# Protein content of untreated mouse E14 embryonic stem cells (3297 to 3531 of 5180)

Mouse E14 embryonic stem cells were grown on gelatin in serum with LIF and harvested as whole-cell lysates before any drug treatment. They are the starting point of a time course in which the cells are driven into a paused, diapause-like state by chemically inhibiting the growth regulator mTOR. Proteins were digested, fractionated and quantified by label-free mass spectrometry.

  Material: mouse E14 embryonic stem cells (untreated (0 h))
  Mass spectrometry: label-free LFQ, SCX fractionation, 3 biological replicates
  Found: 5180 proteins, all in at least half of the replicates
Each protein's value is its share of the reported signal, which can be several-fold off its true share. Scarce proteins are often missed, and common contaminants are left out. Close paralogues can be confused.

3297. Atpaf1 ATP synthase mitochondrial F1 complex assembly factor 1 [Q811I0] — 11 ppm
3298. Med10 Mediator of RNA polymerase II transcription subunit 10 [Q9CXU0] — 11 ppm
3299. Emc3 ER membrane protein complex subunit 3 [Q99KI3] — 11 ppm
3300. Abcc4 ATP-binding cassette sub-family C member 4 [E9Q236] — 11 ppm
3301. Caap1 Caspase activity and apoptosis inhibitor 1 [Q8VDY9] — 11 ppm
3302. Gtpbp10 GTP-binding protein 10 [Q8K013] — 11 ppm
3303. Kit Mast/stem cell growth factor receptor Kit [P05532] — 11 ppm
3304. H1-0 Histone H1.0 [P10922] — 11 ppm
3305. Acbd6 Acyl-CoA-binding domain-containing protein 6 [Q9D061] — 11 ppm
3306. Sorl1 Sortilin-related receptor [O88307] — 11 ppm
3307. Pcyt2 Ethanolamine-phosphate cytidylyltransferase [Q922E4] — 11 ppm
3308. Mrpl17 Large ribosomal subunit protein bL17m [Q9D8P4] — 11 ppm
3309. Elf2 ETS-related transcription factor Elf-2 [Q9JHC9] — 11 ppm
3310. Cmc1 COX assembly mitochondrial protein homolog [Q9CPZ8] — 11 ppm
3311. Klc1 Kinesin light chain 1 [O88447] — 11 ppm
3312. Itga5 Integrin alpha-5 [P11688] — 11 ppm
3313. Ddx11 ATP-dependent DNA helicase DDX11 [Q6AXC6] — 11 ppm
3314. Mrpl9 Large ribosomal subunit protein bL9m [Q99N94] — 11 ppm
3315. Kmt2a Histone-lysine N-methyltransferase 2A [P55200] — 11 ppm
3316. Bid BH3-interacting domain death agonist [P70444] — 11 ppm
3317. Pls1 Plastin-1 [Q3V0K9] — 11 ppm
3318. Mrpl53 Large ribosomal subunit protein mL53 [Q9D1H8] — 11 ppm
3319. Fpgs Folylpolyglutamate synthase, mitochondrial [P48760] — 11 ppm
3320. Mien1 Migration and invasion enhancer 1 [Q9CQ86] — 11 ppm
3321. Maz Myc-associated zinc finger protein [P56671] — 11 ppm
3322. Rcor1 REST corepressor 1 [Q8CFE3] — 11 ppm
3323. Sec61b Protein transport protein Sec61 subunit beta [Q9CQS8] — 11 ppm
3324. Zfp936 Zinc finger protein 936 [Q3ULA8] — 11 ppm
3325. Tor1b Torsin-1B [Q9ER41] — 11 ppm
3326. Ttf1 Transcription termination factor 1 [Q62187] — 11 ppm
3327. Gbx2/Gbx1 Homeobox protein GBX-2 [P48031] — 11 ppm
3328. Ifrd2 Interferon-related developmental regulator 2 [Q9D8U0] — 11 ppm
3329. Znf318 Zinc finger protein 318 [Q99PP2] — 11 ppm
3330. Mcts2 Malignant T-cell-amplified sequence 2 [Q9CQ21] — 11 ppm
3331. Dvl2 Segment polarity protein dishevelled homolog DVL-2 [Q60838] — 11 ppm
3332. Psmf1 Proteasome inhibitor PI31 subunit [Q8BHL8] — 11 ppm
3333. Lrch4 Leucine-rich repeat and calponin homology domain-containing protein 4 [Q921G6] — 11 ppm
3334. Tmem165 Putative divalent cation/proton antiporter TMEM165 [P52875] — 11 ppm
3335. Stat2 Signal transducer and activator of transcription 2 [Q9WVL2] — 11 ppm
3336. Rnf181 E3 ubiquitin-protein ligase RNF181 [Q9CY62] — 11 ppm
3337. Nuf2 Kinetochore protein Nuf2 [Q99P69] — 11 ppm
3338. Rbms1 RNA-binding motif, single-stranded-interacting protein 1 [Q91W59] — 11 ppm
3339. Mms19 MMS19 nucleotide excision repair protein homolog [Q9D071] — 11 ppm
3340. Rsrc1 Serine/Arginine-related protein 53 [Q9DBU6] — 11 ppm
3341. Suds3 Sin3 histone deacetylase corepressor complex component SDS3 [Q8BR65] — 11 ppm
3342. Map2k6 Dual specificity mitogen-activated protein kinase kinase 6 [P70236] — 11 ppm
3343. Pde12 2',5'-phosphodiesterase 12 [Q3TIU4] — 11 ppm
3344. Epc2 Enhancer of polycomb homolog 2 [Q8C0I4] — 11 ppm
3345. Fam162a Protein FAM162A [Q9D6U8] — 11 ppm
3346. Ankfy1 Rabankyrin-5 [Q810B6] — 11 ppm
3347. Rpl10l Large ribosomal subunit protein uL16-like [P86048] — 11 ppm
3348. Palm3 Paralemmin-3 [A2TJV2] — 11 ppm
3349. Tcf3 Transcription factor E2-alpha [P15806] — 11 ppm
3350. Anapc1 Anaphase-promoting complex subunit 1 [P53995] — 11 ppm
3351. Spc24 Kinetochore protein Spc24 [Q9D083] — 11 ppm
3352. Grk6 G protein-coupled receptor kinase 6 [O70293] — 11 ppm
3353. Paat ATPase PAAT [Q9D2Q3] — 11 ppm
3354. Dtd2 D-aminoacyl-tRNA deacylase 2 [Q8BHA3] — 11 ppm
3355. Atp5f1d ATP synthase F(1) complex subunit delta, mitochondrial [Q9D3D9] — 11 ppm
3356. Rapgef1 CRK SH3-binding GNRP [Q3UHC1] — 11 ppm
3357. Wdr11 WD repeat-containing protein 11 [Q8K1X1] — 11 ppm
3358. Taf5l TAF5-like RNA polymerase II p300/CBP-associated factor-associated factor 65 kDa subunit 5L [Q91WQ5] — 11 ppm
3359. Pggt1b Geranylgeranyl transferase type-1 subunit beta [Q8BUY9] — 11 ppm
3360. Shc1 SHC-transforming protein 1 [P98083] — 11 ppm
3361. F11r Junctional adhesion molecule A [O88792] — 11 ppm
3362. Med24 Mediator of RNA polymerase II transcription subunit 24 [Q99K74] — 11 ppm
3363. Kgd4 Alpha-ketoglutarate dehydrogenase component 4 [Q9CQX8] — 11 ppm
3364. Utrn Utrophin [E9Q6R7] — 11 ppm
3365. Ndrg3 Protein NDRG3 [Q9QYF9] — 11 ppm
3366. Dmtn Dematin [Q9WV69] — 11 ppm
3367. Tbc1d10b TBC1 domain family member 10B [Q8BHL3] — 11 ppm
3368. Zfand6 AN1-type zinc finger protein 6 [Q9DCH6] — 11 ppm
3369. Rimoc1 RAB7A-interacting MON1-CCZ1 complex subunit 1 [Q8BR90] — 11 ppm
3370. Tax1bp1 Tax1-binding protein 1 homolog [Q3UKC1] — 11 ppm
3371. Cep43 Centrosomal protein 43 [Q66JX5] — 11 ppm
3372. Rnaseh2b Ribonuclease H2 subunit B [Q80ZV0] — 11 ppm
3373. Npat Protein NPAT [Q8BMA5] — 11 ppm
3374. Crbn Protein cereblon [Q8C7D2] — 11 ppm
3375. Mob1a/Mob1b MOB kinase activator 1A [Q921Y0] — 11 ppm
3376. Ptms Parathymosin [Q9D0J8] — 11 ppm
3377. Exoc1 Exocyst complex component 1 [Q8R3S6] — 11 ppm
3378. Ints11 Integrator complex subunit 11 [Q9CWS4] — 11 ppm
3379. Ubr1 E3 ubiquitin-protein ligase UBR1 [O70481] — 11 ppm
3380. Ncstn Nicastrin [P57716] — 11 ppm
3381. Adnp2 Activity-dependent neuroprotector homeobox protein 2 [Q8CHC8] — 11 ppm
3382. Adat1 tRNA-specific adenosine deaminase 1 [Q9JHI2] — 11 ppm
3383. Slc35f2 Solute carrier family 35 member F2 [Q7TML3] — 11 ppm
3384. Cdk5rap1 Mitochondrial tRNA methylthiotransferase CDK5RAP1 [Q8BTW8] — 10 ppm
3385. Rnf25 E3 ubiquitin-protein ligase RNF25 [Q9QZR0] — 10 ppm
3386. Stx5 Syntaxin-5 [Q8K1E0] — 10 ppm
3387. Jade3 Protein Jade-3 [Q6IE82] — 10 ppm
3388. Lypla2 Acyl-protein thioesterase 2 [Q9WTL7] — 10 ppm
3389. Rigi Antiviral innate immune response receptor RIG-I [Q6Q899] — 10 ppm
3390. Q80WR5 UPF0688 protein C1orf174 homolog — 10 ppm
3391. Tmx3 Protein disulfide-isomerase TMX3 [Q8BXZ1] — 10 ppm
3392. Add1 Alpha-adducin [Q9QYC0] — 10 ppm
3393. Cdc42bpb Serine/threonine-protein kinase MRCK beta [Q7TT50] — 10 ppm
3394. Nedd4l E3 ubiquitin-protein ligase NEDD4-like [Q8CFI0] — 10 ppm
3395. Dhrs4 Dehydrogenase/reductase SDR family member 4 [Q99LB2] — 10 ppm
3396. Ist1 IST1 homolog [Q9CX00] — 10 ppm
3397. Gstm2/Gstm7 Glutathione S-transferase Mu 2 [P15626] — 10 ppm
3398. Tsen2 tRNA-splicing endonuclease subunit Sen2 [Q6P7W5] — 10 ppm
3399. Dnajc19 Mitochondrial import inner membrane translocase subunit TIM14 [Q9CQV7] — 10 ppm
3400. Abcd3 ATP-binding cassette sub-family D member 3 [P55096] — 10 ppm
3401. Ncor2 Nuclear receptor corepressor 2 [Q9WU42] — 10 ppm
3402. Ctu2 Cytoplasmic tRNA 2-thiolation protein 2 [Q3U308] — 10 ppm
3403. Rmi1 RecQ-mediated genome instability protein 1 [Q9D4G9] — 10 ppm
3404. Ppcs Phosphopantothenate--cysteine ligase [Q8VDG5] — 10 ppm
3405. Rab3ip Rab-3A-interacting protein [Q68EF0] — 10 ppm
3406. Smyd5 Protein-lysine N-trimethyltransferase SMYD5 [Q3TYX3] — 10 ppm
3407. Cemip2 Cell surface hyaluronidase [Q5FWI3] — 10 ppm
3408. Arrb2 Beta-arrestin-2 [Q91YI4] — 10 ppm
3409. Rpl22l1 Ribosomal protein eL22-like 1 [Q9D7S7] — 10 ppm
3410. Triap1 TP53-regulated inhibitor of apoptosis 1 [Q9D8Z2] — 10 ppm
3411. Map7 Ensconsin [O88735] — 10 ppm
3412. Calcoco1 Calcium-binding and coiled-coil domain-containing protein 1 [Q8CGU1] — 10 ppm
3413. Hdac6 Protein deacetylase HDAC6 [Q9Z2V5] — 10 ppm
3414. Hspa4l Heat shock 70 kDa protein 4L [P48722] — 10 ppm
3415. Bcap31 B-cell receptor-associated protein 31 [Q61335] — 10 ppm
3416. Katnb1 Katanin p80 WD40 repeat-containing subunit B1 [Q8BG40] — 10 ppm
3417. Wbp4 WW domain-binding protein 4 [Q61048] — 10 ppm
3418. Gle1 mRNA export factor GLE1 [Q8R322] — 10 ppm
3419. Arid3b AT-rich interactive domain-containing protein 3B [Q9Z1N7] — 10 ppm
3420. Clp1 Polyribonucleotide 5'-hydroxyl-kinase Clp1 [Q99LI9] — 10 ppm
3421. Fkbp10 Peptidyl-prolyl cis-trans isomerase FKBP10 [Q61576] — 10 ppm
3422. Q8R3Y5 Uncharacterized protein C19orf47 homolog — 10 ppm
3423. Cbfb Core-binding factor subunit beta [Q08024] — 10 ppm
3424. Golph3l Golgi phosphoprotein 3-like [Q8R088] — 10 ppm
3425. Ube2q1 Ubiquitin-conjugating enzyme E2 Q1 [Q7TSS2] — 10 ppm
3426. Vrk3 Serine/threonine-protein kinase VRK3 [Q8K3G5] — 10 ppm
3427. Lpp Lipoma-preferred partner homolog [Q8BFW7] — 10 ppm
3428. Ajuba LIM domain-containing protein ajuba [Q91XC0] — 10 ppm
3429. Tmx1 Thioredoxin-related transmembrane protein 1 [Q8VBT0] — 10 ppm
3430. Slc25a20 Mitochondrial carnitine/acylcarnitine carrier protein [Q9Z2Z6] — 10 ppm
3431. Apmap Adipocyte plasma membrane-associated protein [Q9D7N9] — 10 ppm
3432. Ei24 Etoposide-induced protein 2.4 [Q61070] — 10 ppm
3433. Mvb12a Multivesicular body subunit 12A [Q78HU3] — 10 ppm
3434. Cxxc1 CXXC-type zinc finger protein 1 [Q9CWW7] — 10 ppm
3435. Peg10 Retrotransposon-derived protein PEG10 [Q7TN75] — 10 ppm
3436. Arhgap12 Rho GTPase-activating protein 12 [Q8C0D4] — 10 ppm
3437. Dnttip1 Deoxynucleotidyltransferase terminal-interacting protein 1 [Q99LB0] — 10 ppm
3438. Alkbh5 RNA demethylase ALKBH5 [Q3TSG4] — 10 ppm
3439. Nusap1 Nucleolar and spindle-associated protein 1 [Q9ERH4] — 10 ppm
3440. Babam1 BRISC and BRCA1-A complex member 1 [Q3UI43] — 10 ppm
3441. Grtp1 Growth hormone-regulated TBC protein 1 [Q9D3N8] — 10 ppm
3442. Ing4 Inhibitor of growth protein 4 [Q8C0D7] — 10 ppm
3443. Ing3 Inhibitor of growth protein 3 [Q8VEK6] — 9.9 ppm
3444. Rlf Rearranged L-myc fusion sequence [A2A7F4] — 9.9 ppm
3445. Arid4b AT-rich interactive domain-containing protein 4B [A2CG63] — 9.9 ppm
3446. Diablo Diablo IAP-binding mitochondrial protein [Q9JIQ3] — 9.9 ppm
3447. Usp24 Ubiquitin carboxyl-terminal hydrolase 24 [B1AY13] — 9.9 ppm
3448. Rbms2 RNA-binding motif, single-stranded-interacting protein 2 [Q8VC70] — 9.9 ppm
3449. Cryzl1 Quinone oxidoreductase-like protein 1 [Q921W4] — 9.9 ppm
3450. Dcp2 m7GpppN-mRNA hydrolase [Q9CYC6] — 9.9 ppm
3451. Eloa Elongin-A [Q8CB77] — 9.9 ppm
3452. Mtarc2 Mitochondrial amidoxime reducing component 2 [Q922Q1] — 9.9 ppm
3453. Vps35l VPS35 endosomal protein-sorting factor-like [Q8BWQ6] — 9.9 ppm
3454. Carmil1 F-actin-uncapping protein LRRC16A [Q6EDY6] — 9.9 ppm
3455. Zmat3 Zinc finger matrin-type protein 3 [O54836] — 9.9 ppm
3456. Mkrn2 E3 ubiquitin-protein ligase makorin-2 [Q9ERV1] — 9.9 ppm
3457. Mex3a Mex3 RNA binding family member A [G3UYU0] — 9.9 ppm
3458. Klf2 Krueppel-like factor 2 [Q60843] — 9.9 ppm
3459. Stk26 Serine/threonine-protein kinase 26 [Q99JT2] — 9.9 ppm
3460. Acsl3 Fatty acid CoA ligase Acsl3 [Q9CZW4] — 9.8 ppm
3461. Senp6 Sentrin-specific protease 6 [Q6P7W0] — 9.8 ppm
3462. Ibtk Inhibitor of Bruton tyrosine kinase [Q6ZPR6] — 9.8 ppm
3463. Cecr2 Chromatin remodeling regulator CECR2 [E9Q2Z1] — 9.8 ppm
3464. Esyt1 Extended synaptotagmin-1 [Q3U7R1] — 9.8 ppm
3465. Ppm1f Protein phosphatase 1F [Q8CGA0] — 9.8 ppm
3466. Cenpq Centromere protein Q [Q9CPQ5] — 9.8 ppm
3467. Exoc3 Exocyst complex component 3 [Q6KAR6] — 9.8 ppm
3468. Syne1 Nesprin-1 [Q6ZWR6] — 9.7 ppm
3469. Tmed5 Transmembrane emp24 domain-containing protein 5 [Q9CXE7] — 9.7 ppm
3470. Gtf3c5 General transcription factor 3C polypeptide 5 [Q8R2T8] — 9.7 ppm
3471. Rmnd5a E3 ubiquitin-protein ligase RMND5A [Q80YQ8] — 9.7 ppm
3472. Lonp2 Lon protease homolog 2, peroxisomal [Q9DBN5] — 9.7 ppm
3473. Ralgps2 Ras-specific guanine nucleotide-releasing factor RalGPS2 [Q9ERD6] — 9.7 ppm
3474. Llgl1 Lethal(2) giant larvae protein homolog 1 [Q80Y17] — 9.7 ppm
3475. Ube2f NEDD8-conjugating enzyme UBE2F [Q9CY34] — 9.7 ppm
3476. Eif2ak2 Interferon-induced, double-stranded RNA-activated protein kinase [Q03963] — 9.7 ppm
3477. Mrps16 Small ribosomal subunit protein bS16m [Q9CPX7] — 9.7 ppm
3478. Nxt1 NTF2-related export protein 1 [Q9QZV9] — 9.7 ppm
3479. Camsap1 Calmodulin-regulated spectrin-associated protein 1 [A2AHC3] — 9.7 ppm
3480. Haus1 HAUS augmin-like complex subunit 1 [Q8BHX1] — 9.7 ppm
3481. Khdc4 KH homology domain-containing protein 4 [Q3TCX3] — 9.7 ppm
3482. Cfap36 Cilia- and flagella-associated protein 36 [Q8C6E0] — 9.6 ppm
3483. Maea E3 ubiquitin-protein transferase MAEA [Q4VC33] — 9.6 ppm
3484. Sap130 Histone deacetylase complex subunit SAP130 [Q8BIH0] — 9.6 ppm
3485. Vps33b Vacuolar protein sorting-associated protein 33B [P59016] — 9.6 ppm
3486. Dock9 Dedicator of cytokinesis protein 9 [Q8BIK4] — 9.6 ppm
3487. Wasf2 Actin-binding protein WASF2 [Q8BH43] — 9.6 ppm
3488. Clybl Citramalyl-CoA lyase, mitochondrial [Q8R4N0] — 9.6 ppm
3489. Cdyl2 Chromodomain Y-like protein 2 [Q9D5D8] — 9.6 ppm
3490. Ubn2 Ubinuclein-2 [Q80WC1] — 9.6 ppm
3491. Ap3s2 AP-3 complex subunit sigma-2 [Q8BSZ2] — 9.6 ppm
3492. Hagh Hydroxyacylglutathione hydrolase, mitochondrial [Q99KB8] — 9.6 ppm
3493. Hs1bp3 HCLS1-binding protein 3 [Q3TC93] — 9.5 ppm
3494. Ripk1 Receptor-interacting serine/threonine-protein kinase 1 [Q60855] — 9.5 ppm
3495. Pygb Glycogen phosphorylase, brain form [Q8CI94] — 9.5 ppm
3496. Snf8 Vacuolar-sorting protein SNF8 [Q9CZ28] — 9.5 ppm
3497. Q5EBG8 Uncharacterized protein C1orf50 homolog — 9.5 ppm
3498. Ube2j2 Ubiquitin-conjugating enzyme E2 J2 [Q6P073] — 9.5 ppm
3499. Smyd3 Histone-lysine N-methyltransferase SMYD3 [Q9CWR2] — 9.5 ppm
3500. Bcl7b B-cell CLL/lymphoma 7 protein family member B [Q921K9] — 9.5 ppm
3501. Csk Tyrosine-protein kinase CSK [P41241] — 9.5 ppm
3502. Gmeb1 Glucocorticoid modulatory element-binding protein 1 [Q9JL60] — 9.5 ppm
3503. Grb10 Growth factor receptor-bound protein 10 [Q60760] — 9.4 ppm
3504. Gpatch11 G patch domain-containing protein 11 [Q3UFS4] — 9.4 ppm
3505. Utp14b U3 small nucleolar RNA-associated protein 14 homolog B [Q6EJB6] — 9.4 ppm
3506. Slc7a6os Probable RNA polymerase II nuclear localization protein SLC7A6OS [Q7TPE5] — 9.4 ppm
3507. Hip1 Huntingtin-interacting protein 1 [Q8VD75] — 9.4 ppm
3508. H2ac20/Hist2h2aa1 Histone H2A type 2-C [Q64523] — 9.4 ppm
3509. Tmed10 Transmembrane emp24 domain-containing protein 10 [Q9D1D4] — 9.4 ppm
3510. Rnf220 E3 ubiquitin-protein ligase Rnf220 [Q6PDX6] — 9.4 ppm
3511. Rbm33 RNA-binding protein 33 [Q9CXK9] — 9.4 ppm
3512. Gigyf1 GRB10-interacting GYF protein 1 [Q99MR1] — 9.3 ppm
3513. Gdf3 Growth/differentiation factor 3 [Q07104] — 9.3 ppm
3514. Gprasp1 G-protein coupled receptor-associated sorting protein 1 [Q5U4C1] — 9.3 ppm
3515. M6pr Cation-dependent mannose-6-phosphate receptor [P24668] — 9.3 ppm
3516. Kdm4a Lysine-specific demethylase 4A [Q8BW72] — 9.3 ppm
3517. Snx18 Sorting nexin-18 [Q91ZR2] — 9.3 ppm
3518. Aasdhppt L-aminoadipate-semialdehyde dehydrogenase-phosphopantetheinyl transferase [Q9CQF6] — 9.3 ppm
3519. Polrmt DNA-directed RNA polymerase, mitochondrial [Q8BKF1] — 9.3 ppm
3520. Sec24d SEC24 homolog D, COPII coat complex component [Q6NXL1] — 9.3 ppm
3521. Phf20 PHD finger protein 20 [Q8BLG0] — 9.3 ppm
3522. Zdbf2 DBF4-type zinc finger-containing protein 2 homolog [Q5SS00] — 9.3 ppm
3523. Bag3 BAG family molecular chaperone regulator 3 [Q9JLV1] — 9.3 ppm
3524. Prpf39 Pre-mRNA-processing factor 39 [Q8K2Z2] — 9.2 ppm
3525. Gstz1 Maleylacetoacetate isomerase [Q9WVL0] — 9.2 ppm
3526. Ulk1 Serine/threonine-protein kinase ULK1 [O70405] — 9.2 ppm
3527. Ptcd1 Pentatricopeptide repeat-containing protein 1, mitochondrial [Q8C2E4] — 9.2 ppm
3528. Arhgef18 Rho guanine nucleotide exchange factor 18 [Q6P9R4] — 9.2 ppm
3529. Spcs2 Signal peptidase complex subunit 2 [Q9CYN2] — 9.2 ppm
3530. Fhip1b FHF complex subunit HOOK-interacting protein 1B [Q3U2I3] — 9.2 ppm
3531. Zfp985 Zinc finger protein 985 [A2A7A5] — 9.2 ppm